# LPC 19:2

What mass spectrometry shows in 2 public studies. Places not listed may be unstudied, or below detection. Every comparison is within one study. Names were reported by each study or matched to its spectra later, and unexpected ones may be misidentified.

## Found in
- mother bulb (Corydalis yanhusuo) [1 study]
- son bulb (Corydalis yanhusuo) [1 study]
- blood plasma (Mus musculus) [1 study]

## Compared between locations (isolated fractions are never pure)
- son bulb vs mother bulb, expansion period, in Corydalis yanhusuo: 1.6x higher (n=3)